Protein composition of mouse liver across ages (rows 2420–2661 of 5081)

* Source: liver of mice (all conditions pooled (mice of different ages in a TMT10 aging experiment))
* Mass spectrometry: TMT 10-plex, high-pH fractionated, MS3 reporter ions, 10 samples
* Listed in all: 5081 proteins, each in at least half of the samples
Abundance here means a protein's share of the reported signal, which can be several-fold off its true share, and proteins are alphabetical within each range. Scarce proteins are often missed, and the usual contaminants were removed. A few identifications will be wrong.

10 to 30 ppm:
* Abhd16a, Phosphatidylserine lipase ABHD16A
* Acsl3, Fatty acid CoA ligase Acsl3
* Actr10, Actin-related protein 10
* Add1, Alpha-adducin
* Adprs, ADP-ribosylhydrolase ARH3
* Afg3l1, Mitochondrial inner membrane m-AAA protease component AFG3L1
* Ago2, Protein argonaute-2
* Aip, AH receptor-interacting protein
* Akap13, A-kinase anchor protein 13
* Amdhd2, N-acetylglucosamine-6-phosphate deacetylase
* Ampd2, AMP deaminase 2
* Amy1, Alpha-amylase 1
* Ank3, Ankyrin-3
* Arfgap1, ADP-ribosylation factor GTPase-activating protein 1
* Arhgef12, Rho guanine nucleotide exchange factor 12
* Arl3, ADP-ribosylation factor-like protein 3
* Arl6ip5, PRA1 family protein 3
* Armc5, Armadillo repeat-containing protein 5
* Atp2b4/Atp2b1/Atp2b2, Plasma membrane calcium-transporting ATPase 4
* Bag1, BAG family molecular chaperone regulator 1
* Basp1, Brain acid soluble protein 1
* Birc6, Dual E2 ubiquitin-conjugating enzyme/E3 ubiquitin-protein ligase BIRC6
* Bola1, BolA-like protein 1
* Bpnt2, Golgi-resident adenosine 3',5'-bisphosphate 3'-phosphatase
* C9, Complement component C9
* Capns1, Calpain small subunit 1
* Cask, Peripheral plasma membrane protein CASK
* Casp7, Caspase-7
* Cavin2, Caveolae-associated protein 2
* Ccdc93, Coiled-coil domain-containing protein 93
* Cd163, Scavenger receptor cysteine-rich type 1 protein M130
* Cd81, CD81 antigen
* Cdc42bpg, Serine/threonine-protein kinase MRCK gamma
* Cdipt, CDP-diacylglycerol--inositol 3-phosphatidyltransferase
* Cdk2, Cyclin-dependent kinase 2
* Cgnl1, Cingulin-like protein 1
* Chmp1b1/Chmp1b2, Charged multivesicular body protein 1B1
* Ckap4, Cytoskeleton-associated protein 4
* Commd6, COMM domain-containing protein 6
* Commd8, COMM domain-containing protein 8
* Csnk2b, Casein kinase II subunit beta
* Ctsf, Cathepsin F
* Ctss, Cathepsin S
* Cyp2u1, Cytochrome P450 2U1
* Cyp7a1, Cytochrome P450 7A1
* Dcaf11, DDB1- and CUL4-associated factor 11
* Dek, Protein DEK
* Derl1, Derlin-1
* Dhx29, ATP-dependent RNA helicase DHX29
* Diablo, Diablo IAP-binding mitochondrial protein
* Dis3, Exosome complex exonuclease RRP44
* Dis3l2, DIS3-like exonuclease 2
* Dnajb6/Dnajb2, DnaJ homolog subfamily B member 6
* Dnajc2, DnaJ homolog subfamily C member 2
* Dnajc5, DnaJ homolog subfamily C member 5
* Dnajc8, DnaJ homolog subfamily C member 8
* Dtd2, D-aminoacyl-tRNA deacylase 2
* Dynlrb1, Dynein light chain roadblock-type 1
* Eif2b1, Translation initiation factor eIF2B subunit alpha
* Eif2s3y, Eukaryotic translation initiation factor 2 subunit 3, Y-linked
* Eml4, Echinoderm microtubule-associated protein-like 4
* Enoph1, Enolase-phosphatase E1
* Exoc5, Exocyst complex component 5
* Exoc8, Exocyst complex component 8
* Ezr, Ezrin
* F10, Coagulation factor X
* Farp1, FERM, ARHGEF and pleckstrin domain-containing protein 1
* Farp2, FERM, ARHGEF and pleckstrin domain-containing protein 2
* Fdft1, Squalene synthase
* Fkbp1a, Peptidyl-prolyl cis-trans isomerase FKBP1A
* Fmo4, Dimethylaniline monooxygenase [N-oxide-forming] 4
* Gak, Cyclin-G-associated kinase
* Gapvd1, GTPase-activating protein and VPS9 domain-containing protein 1
* Gar1, H/ACA ribonucleoprotein complex subunit 1
* Gfm2, Ribosome-releasing factor 2, mitochondrial
* Ggct, Gamma-glutamylcyclotransferase
* Gnai2, Guanine nucleotide-binding protein G(i) subunit alpha-2
* Gopc, Golgi-associated PDZ and coiled-coil motif-containing protein
* Gorasp2, Golgi reassembly-stacking protein 2
* Gosr2, Golgi SNAP receptor complex member 2
* Gpld1, Phosphatidylinositol-glycan-specific phospholipase D
* Gps1, COP9 signalosome complex subunit 1
* Grb7, Growth factor receptor-bound protein 7
* Gtpbp4, GTP-binding protein 4
* Guk1, Guanylate kinase
* Hcfc1, Host cell factor 1
* Hdgfl2, Hepatoma-derived growth factor-related protein 2
* Herc4, Probable E3 ubiquitin-protein ligase HERC4
* Hexb, Beta-hexosaminidase subunit beta
* Hk1, Hexokinase-1
* Hmgb2, High mobility group protein B2
* Hnrnpll, Heterogeneous nuclear ribonucleoprotein L-like
* Hs1bp3, HCLS1-binding protein 3
* Hsbp1, Heat shock factor-binding protein 1
* Hsd3b7, 3 beta-hydroxysteroid dehydrogenase type 7
* Idnk, Probable gluconokinase
* Ifi35, Interferon-induced 35 kDa protein homolog
* Ifit3, Interferon-induced protein with tetratricopeptide repeats 3
* Irf3, Interferon regulatory factor 3
* Itsn2/Itsn1, Intersectin-2
* Lamtor1, Ragulator complex protein LAMTOR1
* Larp7, La-related protein 7
* Lbr, Delta(14)-sterol reductase LBR
* Lpp, Lipoma-preferred partner homolog
* Lsm5, U6 snRNA-associated Sm-like protein LSm5
* Lyrm4, LYR motif-containing protein 4
* Lzic, Protein LZIC
* Maip1, m-AAA protease-interacting protein 1, mitochondrial
* Man2b2, Epididymis-specific alpha-mannosidase
* Map2k3/Map2k6, Dual specificity mitogen-activated protein kinase kinase 3
* Mbnl2/Mbnl1, Muscleblind-like protein 2
* Mcu, Calcium uniporter protein, mitochondrial
* Me2, NAD-dependent malic enzyme, mitochondrial
* Mgll, Monoglyceride lipase
* Mospd2, Motile sperm domain-containing protein 2
* Mrpl1, Large ribosomal subunit protein uL1m
* Mrpl11, Large ribosomal subunit protein uL11m
* Mrpl13, Large ribosomal subunit protein uL13m
* Mrpl21, Large ribosomal subunit protein bL21m
* Mrpl30, Large ribosomal subunit protein uL30m
* Mrpl48, Large ribosomal subunit protein mL48
* Mrps2, Small ribosomal subunit protein uS2m
* Mrps28, Small ribosomal subunit protein bS1m
* Naa35, N-alpha-acetyltransferase 35, NatC auxiliary subunit
* Nadk, NAD kinase
* Nck1, SH2/SH3 adapter protein Nck1
* Ndufv3, NADH dehydrogenase [ubiquinone] flavoprotein 3, mitochondrial
* Nek7, Serine/threonine-protein kinase Nek7
* Nemf, Ribosome quality control complex subunit NEMF
* Nfia/Nfix, Nuclear factor 1 A-type
* Nmral1, NmrA-like family domain-containing protein 1
* Npc1, NPC intracellular cholesterol transporter 1
* Npl, N-acetylneuraminate lyase
* Nras/Hras, GTPase NRas
* Nub1, NEDD8 ultimate buster 1
* Nudt2, Bis(5'-nucleosyl)-tetraphosphatase [asymmetrical]
* Nudt21, Cleavage and polyadenylation specificity factor subunit 5
* Nudt5, ADP-sugar pyrophosphatase
* Nxf1, Nuclear RNA export factor 1
* Odr4, Protein odr-4 homolog
* Orm1, Alpha-1-acid glycoprotein 1
* Osgep, tRNA N6-adenosine threonylcarbamoyltransferase
* Paip1, Polyadenylate-binding protein-interacting protein 1
* Pakap, PALM2-AKAP2 fusion protein
* Palld, Palladin
* Palmd, Palmdelphin
* Parp1, Poly [ADP-ribose] polymerase 1
* Pcbd2, Pterin-4-alpha-carbinolamine dehydratase 2
* Pck2, Phosphoenolpyruvate carboxykinase [GTP], mitochondrial
* Pctp, Phosphatidylcholine transfer protein
* Pemt, Phosphatidylethanolamine N-methyltransferase
* Pex3, Peroxisomal biogenesis factor 3
* Phf5a, PHD finger-like domain-containing protein 5A
* Phka2, Phosphorylase b kinase regulatory subunit alpha, liver isoform
* Phldb2, Pleckstrin homology-like domain family B member 2
* Pi4ka, Phosphatidylinositol 4-kinase alpha
* Pigs, GPI-anchor transamidase component PIGS
* Pik3c3, Phosphatidylinositol 3-kinase catalytic subunit type 3
* Pin1, Peptidyl-prolyl cis-trans isomerase NIMA-interacting 1
* Pmvk, Phosphomevalonate kinase
* Ppfibp2/Ppfibp1, Liprin-beta-2
* Ppp1r12a, Protein phosphatase 1 regulatory subunit 12A
* Ppp1r21, Protein phosphatase 1 regulatory subunit 21
* Ppp2r5e, Serine/threonine-protein phosphatase 2A 56 kDa regulatory subunit epsilon isoform
* Prorsd1, Prolyl-tRNA synthetase associated domain-containing protein 1
* Prpf4, U4/U6 small nuclear ribonucleoprotein Prp4
* Prrc2a, Protein PRRC2A
* Psmf1, Proteasome inhibitor PI31 subunit
* Pspc1, Paraspeckle component 1
* Ptprd, Receptor-type tyrosine-protein phosphatase delta
* Pxn, Paxillin
* Rab3gap1, Rab3 GTPase-activating protein catalytic subunit
* Rab3gap2, Rab3 GTPase-activating protein non-catalytic subunit
* Rab43, Ras-related protein Rab-43
* Rab5b, Ras-related protein Rab-5B
* Rabep1, Rab GTPase-binding effector protein 1
* Rabep2, Rab GTPase-binding effector protein 2
* Rac2/Rac1, Ras-related C3 botulinum toxin substrate 2
* Rap2c/Rap2b/Rap2a, Ras-related protein Rap-2c
* Rbm12b2, RNA-binding protein 12B-B
* Rbm14, RNA-binding protein 14
* Rbm25, RNA-binding protein 25
* Rbm8a, RNA-binding protein 8A
* Rbp4, Retinol-binding protein 4
* Rpl37, Large ribosomal subunit protein eL37
* Rras2, Ras-related protein R-Ras2
* Rsl1d1, Ribosomal L1 domain-containing protein 1
* Sars2, Serine--tRNA ligase, mitochondrial
* Sart3, Spliceosome associated factor 3, U4/U6 recycling protein
* Sat2, Thialysine N-epsilon-acetyltransferase
* Sc5d, Lathosterol oxidase
* Scyl2, SCY1-like protein 2
* Sel1l, Protein sel-1 homolog 1
* Septin4, Septin-4
* Serpina10, Protein Z-dependent protease inhibitor
* Serpina6, Corticosteroid-binding globulin
* Sf3b6, Splicing factor 3B subunit 6
* Skic8, Superkiller complex protein 8
* Slc25a46, Mitochondrial outer membrane protein SLC25A46
* Slc33a1, Acetyl-coenzyme A transporter 1
* Slc38a4, Sodium-coupled neutral amino acid transporter 4
* Slc4a4, Electrogenic sodium bicarbonate cotransporter 1
* Slc66a2, Solute carrier family 66 member 2
* Slco1a4, Solute carrier organic anion transporter family member 1A4
* Smap1, Stromal membrane-associated protein 1
* Smu1, WD40 repeat-containing protein SMU1
* Snf8, Vacuolar-sorting protein SNF8
* Snta1, Alpha-1-syntrophin
* Snu13, NHP2-like protein 1
* Spcs3, Signal peptidase complex subunit 3
* Spryd4, SPRY domain-containing protein 4
* Stam, Signal transducing adapter molecule 1
* Stim1, Stromal interaction molecule 1
* Stk38, Serine/threonine-protein kinase 38
* Stx5, Syntaxin-5
* Stx7, Syntaxin-7
* Sult2a1, Sulfotransferase 2A1
* Supt16h, FACT complex subunit SPT16
* Tap1, Antigen peptide transporter 1
* Tapbp, Tapasin
* Tars2, Threonine--tRNA ligase, mitochondrial
* Tbrg4, FAST kinase domain-containing protein 4
* Tfrc, Transferrin receptor protein 1
* Thtpa, Thiamine-triphosphatase
* Tlcd4, TLC domain-containing protein 4
* Tmem126a, Transmembrane protein 126A
* Tmem19, Transmembrane protein 19
* Tmem97, Sigma intracellular receptor 2
* Tra2a/Tra2b, Transformer-2 protein homolog alpha
* Tra2b, Transformer-2 protein homolog beta
* Tram1, Translocating chain-associated membrane protein 1
* Trim25, E3 ubiquitin/ISG15 ligase TRIM25
* Ttll12, Tubulin--tyrosine ligase-like protein 12
* Tut7, Terminal uridylyltransferase 7
* Txndc17, Thioredoxin domain-containing protein 17
* Txnrd2, Thioredoxin reductase 2, mitochondrial
* Uap1l1, UDP-N-acetylhexosamine pyrophosphorylase-like protein 1
* Ubfd1, Ubiquitin domain-containing protein UBFD1
* Unc45a, Protein unc-45 homolog A
* Washc4, WASH complex subunit 4
* Xrcc6, X-ray repair cross-complementing protein 6
* Zc3hav1, Zinc finger CCCH-type antiviral protein 1